Saccharopepsin (RHTO_07813), Rhodotorula toruloides

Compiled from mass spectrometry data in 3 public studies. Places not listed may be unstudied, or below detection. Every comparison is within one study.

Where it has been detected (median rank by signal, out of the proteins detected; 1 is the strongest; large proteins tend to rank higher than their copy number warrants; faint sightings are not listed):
* cultured cells [no. 1200 of 2800 (3 studies, 290 to 1300)]

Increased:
* 120 h stationary phase vs 48 h exponential phase — Rhodotorula toruloides cells grown on xylose in batch bioreactors — 3.2-fold (n=3)
* 168 h late stationary phase vs 48 h exponential phase — Rhodotorula toruloides cells grown on xylose in batch bioreactors — 3.2-fold (n=3)